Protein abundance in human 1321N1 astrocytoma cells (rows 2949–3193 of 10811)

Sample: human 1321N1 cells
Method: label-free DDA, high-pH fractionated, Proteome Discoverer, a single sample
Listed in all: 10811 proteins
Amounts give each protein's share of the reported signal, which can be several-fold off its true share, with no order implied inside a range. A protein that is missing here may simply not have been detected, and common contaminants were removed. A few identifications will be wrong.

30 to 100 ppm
Acetoacetyl-CoA synthetase (AACS) [Q86V21]; Alanine--tRNA ligase, mitochondrial (AARS2) [Q5JTZ9]; ATP-binding cassette sub-family B member 10, mitochondrial (ABCB10) [Q9NRK6]; Active breakpoint cluster region-related protein (ABR) [Q12979]; BRISC complex subunit Abraxas 2 (ABRAXAS2) [Q15018]; Acyl-coenzyme A thioesterase 8 (ACOT8) [O14734]; Long-chain-fatty-acid--CoA ligase 1 (ACSL1) [P33121]; Actin filament-associated protein 1 (AFAP1) [Q8N556]; ATPase family gene 2 protein homolog B (AFG2B) [Q9BVQ7]; Aftiphilin (AFTPH) [Q6ULP2]; Arf-GAP with GTPase, ANK repeat and PH domain-containing protein 1 (AGAP1) [Q9UPQ3]; Agrin (AGRN) [O00468]; Axin interactor, dorsalization-associated protein (AIDA) [Q96BJ3]; Delta-1-pyrroline-5-carboxylate dehydrogenase, mitochondrial (ALDH4A1) [P30038]; Anaphase-promoting complex subunit 1 (ANAPC1) [Q9H1A4]; Ankyrin repeat domain-containing protein 13A (ANKRD13A) [Q8IZ07]; Ankyrin repeat domain-containing protein 50 (ANKRD50) [Q9ULJ7]; Anoctamin-10 (ANO10) [Q9NW15]; AP-3 complex subunit sigma-1 (AP3S1) [Q92572]; Adenomatous polyposis coli protein (APC) [P25054]; Rho GTPase-activating protein 21 (ARHGAP21) [Q5T5U3]; Rho guanine nucleotide exchange factor 12 (ARHGEF12) [Q9NZN5]; Rho guanine nucleotide exchange factor 18 (ARHGEF18) [Q6ZSZ5].
ADP-ribosylation factor-like protein 2 (ARL2) [P36404]; Arf-GAP with SH3 domain, ANK repeat and PH domain-containing protein 1 (ASAP1) [Q9ULH1]; Activating signal cointegrator 1 complex subunit 1 (ASCC1) [Q8N9N2]; Serine-protein kinase ATM (ATM) [Q13315]; V-type proton ATPase subunit H (ATP6V1H) [Q9UI12]; BPTF-associated chromatin complex component 1 (BACC1) [Q8IXM2]; Bromodomain adjacent to zinc finger domain protein 2A (BAZ2A) [Q9UIF9]; B-cell CLL/lymphoma 9-like protein (BCL9L) [Q86UU0]; Mitochondrial chaperone BCS1 (BCS1L) [Q9Y276]; BRO1 domain-containing protein BROX (BROX) [Q5VW32]; 18S rRNA (guanine-N(7))-methyltransferase (BUD23) [O43709]; Calcium-binding protein 39 (CAB39) [Q9Y376]; Calcium/calmodulin-dependent protein kinase type 1 (CAMK1) [Q14012]; Caspase-4 (CASP4) [P49662]; Coiled-coil domain-containing protein 134 (CCDC134) [Q9H6E4]; CD276 antigen (CD276) [Q5ZPR3]; Cell division cycle protein 20 homolog (CDC20) [Q12834]; Centrosomal protein of 131 kDa (CEP131) [Q9UPN4]; Centrosomal protein of 97 kDa (CEP97) [Q8IW35]; Cingulin (CGN) [Q9P2M7]; Chitinase domain-containing protein 1 (CHID1) [Q9BWS9]; Chondroitin sulfate synthase 2 (CHPF) [Q8IZ52]; Cytoskeleton-associated protein 2 (CKAP2) [Q8WWK9].
Protein CLEC16A (CLEC16A) [Q2KHT3]; Coilin (COIL) [P38432]; Collagen alpha-1(XII) chain (COL12A1) [Q99715]; Collagen alpha-1(V) chain (COL5A1) [P20908]; COMM domain-containing protein 3 (COMMD3) [Q9UBI1]; COMM domain-containing protein 9 (COMMD9) [Q9P000]; COP9 signalosome complex subunit 7b (COPS7B) [Q9H9Q2]; Cleavage and polyadenylation specificity factor subunit 4 (CPSF4) [O95639]; Cysteine-rich motor neuron 1 protein (CRIM1) [Q9NZV1]; Procathepsin L (CTSL) [P07711]; Cullin-5 (CUL5) [Q93034]; Dystroglycan 1 (DAG1) [Q14118]; Death-associated protein kinase 3 (DAPK3) [O43293]; DCN1-like protein 5 (DCUN1D5) [Q9BTE7]; ATP-dependent RNA helicase DDX51 (DDX51) [Q8N8A6]; ATP-dependent RNA helicase DDX55 (DDX55) [Q8NHQ9]; Probable ATP-dependent RNA helicase DHX34 (DHX34) [Q14147]; Disks large homolog 5 (DLG5) [Q8TDM6]; DnaJ homolog subfamily B member 4 (DNAJB4) [Q9UDY4]; Dedicator of cytokinesis protein 5 (DOCK5) [Q9H7D0]; Dedicator of cytokinesis protein 9 (DOCK9) [Q9BZ29]; Dual specificity protein phosphatase 23 (DUSP23) [Q9BVJ7]; Engulfment and cell motility protein 2 (ELMO2) [Q96JJ3].
Elongin-A (ELOA) [Q14241]; Exocyst complex component 8 (EXOC8) [Q8IYI6]; Exophilin-5 (EXPH5) [Q8NEV8]; FHF complex subunit HOOK interacting protein 2A (FHIP2A) [Q5W0V3]; Protein farnesyltransferase/geranylgeranyltransferase type-1 subunit alpha (FNTA) [P49354]; Forkhead box protein K2 (FOXK2) [Q01167]; Forkhead box protein P1 (FOXP1) [Q9H334]; Folylpolyglutamate synthase, mitochondrial (FPGS) [Q05932]; Gamma-aminobutyric acid receptor-associated protein (GABARAP) [O95166]; Gamma-aminobutyric acid receptor-associated protein-like 2 (GABARAPL2) [P60520]; N-acetylgalactosaminyltransferase 7 (GALNT7) [Q86SF2]; Ganglioside-induced differentiation-associated protein 1 (GDAP1) [Q8TB36]; GDP-L-fucose synthase (GFUS) [Q13630]; ADP-ribosylation factor-binding protein GGA1 (GGA1) [Q9UJY5]; ADP-ribosylation factor-binding protein GGA3 (GGA3) [Q9NZ52]; Gamma-glutamylcyclotransferase (GGCT) [O75223]; Dihydroxyacetone phosphate acyltransferase (GNPAT) [O15228]; Golgi SNAP receptor complex member 1 (GOSR1) [O95249]; Golgi SNAP receptor complex member 2 (GOSR2) [O14653]; Probable glutathione peroxidase 8 (GPX8) [Q8TED1]; Glutathione S-transferase Mu 1 (GSTM1) [P09488]; Histone H2A type 3 (H2AC25) [Q7L7L0]; HEAT repeat-containing protein 6 (HEATR6) [Q6AI08].
Beta-hexosaminidase subunit alpha (HEXA) [P06865]; Holliday junction recognition protein (HJURP) [Q8NCD3]; Isopentenyl-diphosphate Delta-isomerase 1 (IDI1) [Q13907]; Interleukin-1 receptor-associated kinase 1 (IRAK1) [P51617]; Interferon regulatory factor 2-binding protein 1 (IRF2BP1) [Q8IU81]; Isochorismatase domain-containing protein 1 (ISOC1) [Q96CN7]; Influenza virus NS1A-binding protein (IVNS1ABP) [Q9Y6Y0]; Uncharacterized protein KIAA2013 (KIAA2013) [Q8IYS2]; Kinesin-like protein KIF13B (KIF13B) [Q9NQT8]; Kinesin-like protein KIF1C (KIF1C) [O43896]; KIF-binding protein (KIFBP) [Q96EK5]; Protein KRI1 homolog (KRI1) [Q8N9T8]; Kynurenine--oxoglutarate transaminase 3 (KYAT3) [Q6YP21]; Lysosomal-associated transmembrane protein 4A (LAPTM4A) [Q15012]; Leucine--tRNA ligase, mitochondrial (LARS2) [Q15031]; Leucine zipper transcription factor-like protein 1 (LZTFL1) [Q9NQ48]; Mitogen-activated protein kinase kinase kinase kinase 5 (MAP4K5) [Q9Y4K4]; Mitogen-activated protein kinase 14 (MAPK14) [Q16539]; Meiosis regulator and mRNA stability factor 1 (MARF1) [Q9Y4F3]; MAP/microtubule affinity-regulating kinase 3 (MARK3) [P27448]; Serine/threonine-protein kinase greatwall (MASTL) [Q96GX5]; Myc-associated zinc finger protein (MAZ) [P56270]; Hepatocyte growth factor receptor (MET) [P08581].
tRNA (guanine-N(7)-)-methyltransferase (METTL1) [Q9UBP6]; MAX gene-associated protein (MGA) [Q8IWI9]; Microsomal glutathione S-transferase 1 (MGST1) [P10620]; [F-actin]-monooxygenase MICAL2 (MICAL2) [O94851]; [F-actin]-monooxygenase MICAL3 (MICAL3) [Q7RTP6]; Melanophilin (MLPH) [Q9BV36]; Multiple PDZ domain protein (MPDZ) [O75970]; Myelin protein zero-like protein 1 (MPZL1) [O95297]; Large ribosomal subunit protein uL16m (MRPL16) [Q9NX20]; Large ribosomal subunit protein bL20m (MRPL20) [Q9BYC9]; Large ribosomal subunit protein uL29m (MRPL47) [Q9HD33]; Large ribosomal subunit protein mL50 (MRPL50) [Q8N5N7]; Small ribosomal subunit protein uS2m (MRPS2) [Q9Y399]; Small ribosomal subunit protein mS31 (MRPS31) [Q92665]; Small ribosomal subunit protein mS35 (MRPS35) [P82673]; Mitochondrial carrier homolog 1 (MTCH1) [Q9NZJ7]; Translation initiation factor IF-2, mitochondrial (MTIF2) [P46199]; Metaxin-2 (MTX2) [O75431]; E3 ubiquitin-protein ligase MYCBP2 (MYCBP2) [O75592]; Myeloid-derived growth factor (MYDGF) [Q969H8]; Nicastrin (NCSTN) [Q92542]; Protein NDRG3 (NDRG3) [Q9UGV2]; Cytochrome c oxidase subunit NDUFA4 (NDUFA4) [O00483].
Complex I intermediate-associated protein 30, mitochondrial (NDUFAF1) [Q9Y375]; NADH dehydrogenase [ubiquinone] flavoprotein 2, mitochondrial (NDUFV2) [P19404]; Negative elongation factor E (NELFE) [P18615]; Nestin (NES) [P48681]; Neurofibromin (NF1) [P21359]; Nuclear factor 1 C-type (NFIC) [P08651]; Nuclear factor NF-kappa-B p100 subunit (NFKB2) [Q00653]; Nuclear factor related to kappa-B-binding protein (NFRKB) [Q6P4R8]; Nucleolar protein 9 (NOP9) [Q86U38]; NEDD8 ultimate buster 1 (NUB1) [Q9Y5A7]; Origin recognition complex subunit 4 (ORC4) [O43929]; Osteoclast-stimulating factor 1 (OSTF1) [Q92882]; Poly(A) polymerase alpha (PAPOLA) [P51003]; mRNA (2'-O-methyladenosine-N(6)-)-methyltransferase (PCIF1) [Q9H4Z3]; Choline-phosphate cytidylyltransferase A (PCYT1A) [P49585]; Ethanolamine-phosphate cytidylyltransferase (PCYT2) [Q99447]; Pyruvate dehydrogenase phosphatase regulatory subunit, mitochondrial (PDPR) [Q8NCN5]; Phosphatase and actin regulator 4 (PHACTR4) [Q8IZ21]; Phosphatidylinositol-binding clathrin assembly protein (PICALM) [Q13492]; GPI-anchor transamidase component PIGS (PIGS) [Q96S52]; Plakophilin-2 (PKP2) [Q99959]; Patatin-like phospholipase domain-containing protein 6 (PNPLA6) [Q8IY17]; Protein O-glucosyltransferase 2 (POGLUT2) [Q6UW63].
DNA polymerase delta subunit 3 (POLD3) [Q15054]; DNA-directed RNA polymerase II subunit RPB4 (POLR2D) [O15514]; DNA-directed RNA polymerases I, II, and III subunit RPABC3 (POLR2H) [P52434]; DNA-directed RNA polymerase III subunit RPC4 (POLR3D) [P05423]; Ribonuclease P/MRP protein subunit POP5 (POP5) [Q969H6]; Serine/threonine-protein phosphatase PP1-gamma catalytic subunit (PPP1CC) [P36873]; RelA-associated inhibitor (PPP1R13L) [Q8WUF5]; Protein phosphatase inhibitor 2 (PPP1R2) [P41236]; Protein arginine N-methyltransferase 3 (PRMT3) [O60678]; Pre-mRNA-splicing factor 38A (PRPF38A) [Q8NAV1]; Phosphoribosyl pyrophosphate synthase-associated protein 2 (PRPSAP2) [O60256]; Protein PRRC2B (PRRC2B) [Q5JSZ5]; Proteasome assembly chaperone 2 (PSMG2) [Q969U7]; Tyrosine-protein phosphatase non-receptor type 2 (PTPN2) [P17706]; Putative peptidyl-tRNA hydrolase PTRHD1 (PTRHD1) [Q6GMV3]; Ras-related protein Rab-21 (RAB21) [Q9UL25]; Geranylgeranyl transferase type-2 subunit beta (RABGGTB) [P53611]; Rab-like protein 6 (RABL6) [Q3YEC7]; Ras-related protein Ral-B (RALB) [P11234]; Ran-binding protein 6 (RANBP6) [O60518]; Putative RNA-binding protein 15B (RBM15B) [Q8NDT2]; Mitochondrial Rho GTPase 2 (RHOT2) [Q8IXI1]; 2-iminobutanoate/2-iminopropanoate deaminase (RIDA) [P52758].
Regulator of microtubule dynamics protein 3 (RMDN3) [Q96TC7]; E3 ubiquitin-protein ligase RING2 (RNF2) [Q99496]; Large ribosomal subunit protein eL42 (RPL36A) [P83881]; Lysine-specific demethylase RSBN1L (RSBN1L) [Q6PCB5]; Histone deacetylase complex subunit SAP18 (SAP18) [O00422]; Sedoheptulokinase (SHPK) [Q9UHJ6]; Shootin-1 (SHTN1) [A0MZ66]; NAD-dependent protein deacetylase sirtuin-1 (SIRT1) [Q96EB6]; S-phase kinase-associated protein 2 (SKP2) [Q13309]; Anion exchange protein 2 (SLC4A2) [P04920]; Large neutral amino acids transporter small subunit 1 (SLC7A5) [Q01650]; Pre-mRNA-splicing factor SLU7 (SLU7) [O95391]; Ribosome biogenesis protein SLX9 homolog (SLX9) [Q9NSI2]; Small acidic protein (SMAP) [O00193]; SWI/SNF-related matrix-associated actin-dependent regulator of chromatin subfamily A-like protein 1 (SMARCAL1) [Q9NZC9]; Structural maintenance of chromosomes protein 5 (SMC5) [Q8IY18]; Steroid receptor RNA activator 1 (SRA1) [Q9HD15]; Serine/arginine-rich splicing factor 10 (SRSF10) [O75494]; Spermatid perinuclear RNA-binding protein (STRBP) [Q96SI9]; Syntaxin-12 (STX12) [Q86Y82]; Pre-mRNA-splicing factor SYF2 (SYF2) [O95926]; Nesprin-1 (SYNE1) [Q8NF91]; Serine/threonine-protein kinase TAO1 (TAOK1) [Q7L7X3].
Threonine--tRNA ligase, mitochondrial (TARS2) [Q9BW92]; TBC1 domain family member 10B (TBC1D10B) [Q4KMP7]; TBC1 domain family member 23 (TBC1D23) [Q9NUY8]; Transcription factor 20 (TCF20) [Q9UGU0]; Teneurin-3 (TENM3) [Q9P273]; Dimethyladenosine transferase 1, mitochondrial (TFB1M) [Q8WVM0]; Mitochondrial import inner membrane translocase subunit Tim23B (TIMM23B) [Q5SRD1]; Transmembrane protein 33 (TMEM33) [P57088]; Trinucleotide repeat-containing gene 6B protein (TNRC6B) [Q9UPQ9]; DNA topoisomerase 3-alpha (TOP3A) [Q13472]; Tripeptidyl-peptidase 1 (TPP1) [O14773]; TraB domain-containing protein (TRABD) [Q9H4I3]; TNF receptor-associated factor 2 (TRAF2) [Q12933]; E3 ubiquitin-protein ligase TRIM11 (TRIM11) [Q96F44]; tRNA (uracil-5-)-methyltransferase homolog A (TRMT2A) [Q8IZ69]; tRNA (adenine(58)-N(1))-methyltransferase catalytic subunit TRMT61A (TRMT61A) [Q96FX7]; tRNA-splicing endonuclease subunit Sen34 (TSEN34) [Q9BSV6]; Tetratricopeptide repeat protein 9C (TTC9C) [Q8N5M4]; UDP-N-acetylhexosamine pyrophosphorylase-like protein 1 (UAP1L1) [Q3KQV9]; Ubiquitin-associated domain-containing protein 1 (UBAC1) [Q9BSL1]; Ubiquitin-associated protein 1 (UBAP1) [Q9NZ09]; Ubiquitin-protein ligase E3A (UBE3A) [Q05086]; E3 ubiquitin-protein ligase UBR1 (UBR1) [Q8IWV7].
E3 ubiquitin-protein ligase UHRF2 (UHRF2) [Q96PU4]; Protein unc-119 homolog B (UNC119B) [A6NIH7]; Ubiquitin carboxyl-terminal hydrolase 13 (USP13) [Q92995]; Ubiquitin carboxyl-terminal hydrolase 4 (USP4) [Q13107]; Probable U3 small nucleolar RNA-associated protein 11 (UTP11) [Q9Y3A2]; Vacuolar protein sorting-associated protein 33A (VPS33A) [Q96AX1]; Vacuolar protein sorting-associated protein 45 (VPS45) [Q9NRW7]; Tryptophan--tRNA ligase, mitochondrial (WARS2) [Q9UGM6]; WASH complex subunit 4 (WASHC4) [Q2M389]; WD repeat domain phosphoinositide-interacting protein 3 (WDR45B) [Q5MNZ6]; WD repeat-containing protein 48 (WDR48) [Q8TAF3]; ATPase WRNIP1 (WRNIP1) [Q96S55]; Protein YIF1B (YIF1B) [Q5BJH7]; Zinc finger CCCH domain-containing protein 18 (ZC3H18) [Q86VM9]; Zinc finger protein 687 (ZNF687) [Q8N1G0].